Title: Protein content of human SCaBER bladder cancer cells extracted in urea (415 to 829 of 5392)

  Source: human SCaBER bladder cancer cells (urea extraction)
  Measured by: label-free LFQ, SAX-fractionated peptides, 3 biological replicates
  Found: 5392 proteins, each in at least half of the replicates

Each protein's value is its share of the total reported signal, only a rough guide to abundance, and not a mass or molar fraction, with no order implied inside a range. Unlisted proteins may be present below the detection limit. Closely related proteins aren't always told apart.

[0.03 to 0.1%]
  ABCE1
  ADK
  ADSL
  AIFM1
  AIMP2
  AKR1B1
  ANKHD1
  APEH
  APRT
  ARHGAP29
  ARPC1B
  ATL3
  ATP5PO
  ATP6V1A
  BLVRA
  BUB3
  BZW2
  C1QBP
  CAPZA2
  CDH1
  CPNE1
  CTNNB1
  CTPS1
  DIAPH1
  DNAJA2
  DNAJC16
  DNPEP
  DYNC1I2
  DYNC1LI2
  ECHS1
  EIF2A
  EIF3C/EIF3CL
  EIF3F
  EIF4G1
  EIF5
  EIF5B
  EIF6
  EMC1
  ERO1A
  ETF1
  FARSB
  FBL
  GLUD1/GLUD2
  GNAI3
  GNL3
  GSR
  HADHB
  HARS1
  HLA-B
  HNRNPD
  HNRNPH1
  HSPB1
  HSPE1
  HUWE1
  IDE
  IDH1
  IFIT1
  IPO4
  ITGA3
  KPNA4
  LAMB3
  LAP3
  LARS1
  LRRC59
  ME2
  MT-CO2
  MVP
  MYO1B
  MYO6
  NAP1L1
  NDRG1
  NPEPPS
  NPM3
  NT5C2
  P3H2
  PDCD11
  PDLIM7
  PFAS
  PICALM
  PPME1
  PPP2CA/PPP2CB
  PPP2R1A
  PREP
  PRPF38B
  PRPF8
  PSMC1
  PSMD11
  RARS1
  RAVER1
  RAVER2
  RBM39
  RFC4
  RPA3
  RPL10A
  RPL11
  RPL23A
  RPS24
  RPS26/RPS26P11
  RTRAF
  S100A13
  SDHA
  SERPINB2
  SET/SETSIP
  SFPQ
  SLC25A13
  SLC25A5
  SNRPD2
  SOD2
  SRP72
  TAP1
  TPM3
  TPP2
  TPR
  TSN
  TUBA1C
  TUBB4A
  TUBG1/TUBG2
  TXNDC17
  TYMP
  UAP1
  UGGT1
  UGP2
  UQCRC1
  USP7
  VPS29
  WDR26

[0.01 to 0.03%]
  ABCF1
  ACSL3
  ADAR
  ADH5
  ADSS2
  AGL
  AHCY
  AK1
  AK2
  ALDH16A1
  ALDH9A1
  ANP32B
  ANP32E
  ANXA8
  AP1B1
  AP1G1
  AP2A1
  AP2B1
  AP3S1
  API5
  AQR
  ARHGDIA
  ATP5F1C
  ATP6V1B2
  BCAR1
  BCLAF1
  BLMH
  CAPRIN1
  CAV1
  CBR1
  CBX3
  CCAR2
  CCDC47
  CDH3
  CKMT1A
  CKS1B
  CLIC4
  CLUH
  CMPK1
  CNN2
  COASY
  COPS3
  CORO1B
  CPT1A
  CS
  CSNK2B
  CTBP1
  CTNNA2
  CTR9
  CYB5R3
  DARS1
  DARS2
  DAZAP1
  DDX18
  DDX19A
  DDX46
  DDX6
  DHX29
  DKC1
  DNM2
  DRAP1
  DSG2
  DTYMK
  DUT
  DYNC1LI1
  ECE1
  EDC4
  EEF1E1
  EHD2
  EHD4
  EIF1
  EIF1AX/EIF1AY
  EIF2AK2
  EIF3D
  EIF3K
  EIF3L
  ELAC2
  EPHX1
  ERAP1
  ESRP1
  ETFA
  ETHE1
  FARSA
  FAT2
  FKBP3
  FKBP4
  FLII
  FUBP1
  FXR1
  G3BP2
  GALE
  GALNT2
  GBA1
  GBF1
  GEMIN5
  GFPT1
  GFUS
  GLG1
  GLO1
  GLRX3
  GMFB
  GNB1
  GPD2
  GSTO1
  HERC4
  HNRNPA0
  HNRNPAB
  HNRNPDL
  HNRNPR
  HNRNPUL2
  HSD17B10
  HSD17B12
  HSD17B4
  HSDL2
  IARS2
  IFI16
  IMPDH2
  KLC1
  KPNA3
  KTN1
  LAMA3
  LCP1
  LIMA1
  LIMS1
  LMAN1
  LPP
  LTA4H
  MAP2K1
  MAPK1
  MARS1
  MAT2A
  MCM3
  MCMBP
  MCTS1
  MOGS
  MTHFD1L
  MTOR
  MTREX
  MVD
  MYO1C
  MYO1E
  NAE1
  NAPRT
  NARS1
  NCKAP1
  NDRG3
  NDUFV1
  NFKB2
  NIP7
  NLN
  NLRP2
  NMD3
  NMT1
  NOLC1
  NOP56
  NPC2
  NSDHL
  NT5DC1
  NUDC
  NUP133
  NUP155
  NUP205
  NUP214
  NUP93
  NUTF2
  OSBP
  OSTF1
  PAFAH1B2
  PAFAH1B3
  PAK2
  PC
  PCMT1
  PDCD6IP
  PDHA1
  PFDN2
  PFDN5
  PFKP
  PITRM1
  PKP2
  PLOD1
  POLD1
  POLR2B
  PPIB
  PPL
  PPP1CB
  PRMT1
  PRPF31
  PRPS1
  PSMA6
  PSMB1
  PSMB4
  PSMB5
  PSMB6
  PSMB9
  PSMC2
  PSMC4
  PSMC5
  PSMC6
  PSMD12
  PSMD13
  PSMD3
  PSMD8
  PSMG1
  PTGR1
  PTPA
  PUF60
  PXN
  PYCR2
  PYGB
  QARS1
  RAB2A
  RALY
  RECQL
  RETSAT
  RPA1
  RPL13A
  RPL18A
  RPL35A
  RPL38
  RPS11
  RPS14
  RPS4Y1
  RPS6
  RPS6KA4
  RTCA
  SAMD9
  SCFD1
  SCYL1
  SDCBP
  SEC23B
  SEC31A
  SEC61A1
  SEL1L
  SEPTIN11
  SERPINB1
  SERPINB3
  SFXN1
  SLIRP
  SMC2
  SMS
  SMU1
  SNRNP40
  SNRPA1
  SON
  SPTAN1
  SQOR
  SRP68
  SRSF10
  SRSF3
  SSR4
  SSRP1
  STAT3
  STRAP
  TBCE
  TES
  THOC2
  THOC3
  TIPRL
  TJP1
  TK1
  TMED2
  TMPO
  TNS3
  TOMM70
  TPT1
  TRAP1
  TUFM
  TXLNG
  U2AF1
  U2AF2
  UBA6
  UBAP2L
  UBE3D
  UBXN1
  UMPS
  USP14
  USP15
  VAPA
  VBP1
  VDAC3
  VRK1
  WDR77
  XPNPEP1
  XPO5
  XRN2
  YIF1A
  ZC3HAV1
  ZNF326
  ZYX